Title: Mitochondrial fission 1 protein (mtp-2), Neurospora crassa [Q7S8M1]

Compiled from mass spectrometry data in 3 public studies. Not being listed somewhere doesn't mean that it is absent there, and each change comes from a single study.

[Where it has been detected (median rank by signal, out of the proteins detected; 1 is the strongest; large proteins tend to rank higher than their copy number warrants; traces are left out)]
cultured cells — no. 1400 of 3200 (2 studies, 1300 to 1500)
conidia — no. 1700 of 3600 (1 study)
mycelium — no. 2000 of 3600 (1 study)